# SAR1A, Uncharacterized protein, Cavia porcellus [A0A286XD95]

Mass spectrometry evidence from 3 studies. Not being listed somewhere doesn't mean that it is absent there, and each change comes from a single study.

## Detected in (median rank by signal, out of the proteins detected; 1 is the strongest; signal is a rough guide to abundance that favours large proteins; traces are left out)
• retina — no. 1600 of 6600 (1 study)
• sclera — no. 1700 of 6100 (1 study)
• cochlea — no. 850 of 1300 (1 study)
• choroid — no. 1900 of 6700 (1 study)

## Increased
• left ventricle free wall of guinea pig hearts | aortic constriction plus isoproterenol heart failure vs sham control | 1.5-fold (n=4)